Title: Cavia porcellus SLC39A7 (Uncharacterized protein)

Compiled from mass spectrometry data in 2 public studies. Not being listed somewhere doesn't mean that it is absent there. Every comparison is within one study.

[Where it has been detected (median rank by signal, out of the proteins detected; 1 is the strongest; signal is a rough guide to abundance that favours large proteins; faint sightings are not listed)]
• retina — #2700 of 6600 (1 study)
• sclera — #3500 of 6100 (1 study)

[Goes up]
• aortic constriction plus isoproterenol heart failure vs sham control [left ventricle free wall of guinea pig hearts]: 1.4-fold (n=4)